Amuc_1309 – Aldose 1-epimerase, Akkermansia muciniphila

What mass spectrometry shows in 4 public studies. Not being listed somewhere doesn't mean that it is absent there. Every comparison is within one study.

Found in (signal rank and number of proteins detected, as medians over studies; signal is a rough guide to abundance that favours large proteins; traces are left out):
- cultured cells  #310 of 950 (2 studies, 240 to 380)
- feces (Mus musculus with Bacteroides caecimuris with Akkermansia muciniphila)  #1500 of 3900 (1 study)

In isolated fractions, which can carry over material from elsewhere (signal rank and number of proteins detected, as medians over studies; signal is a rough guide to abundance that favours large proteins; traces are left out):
- cultured cells, EV-free supernatant  #96 of 1000 (1 study)
- cultured cells, extracellular vesicles  #240 of 1200 (1 study)

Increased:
- added Akkermansia muciniphila vs Bacteroides caecimuris alone, in control mice — feces of gnotobiotic mice colonized with Bacteroides caecimuris — quantified only in wild type, +Akkermansia (n=6)
- added Akkermansia muciniphila vs Bacteroides caecimuris alone, in Hsp60-deleted mice — feces of gnotobiotic mice colonized with Bacteroides caecimuris — quantified only in Hsp60 deletion, +Akkermansia (n=6)

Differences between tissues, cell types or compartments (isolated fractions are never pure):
- extracellular vesicles vs EV-free supernatant — secreted fractions of Akkermansia muciniphila culture medium — 4.4× lower (n=3)